# SCLY (Uncharacterized protein) in Cavia porcellus [H0W4K9]

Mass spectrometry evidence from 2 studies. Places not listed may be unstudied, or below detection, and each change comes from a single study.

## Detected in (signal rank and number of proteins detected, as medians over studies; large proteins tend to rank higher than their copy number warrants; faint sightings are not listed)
- retina  #980 of 6600 (1 study)
- choroid  #1200 of 6700 (1 study)
- cochlea  #800 of 1300 (1 study)
- sclera  #2200 of 6100 (1 study)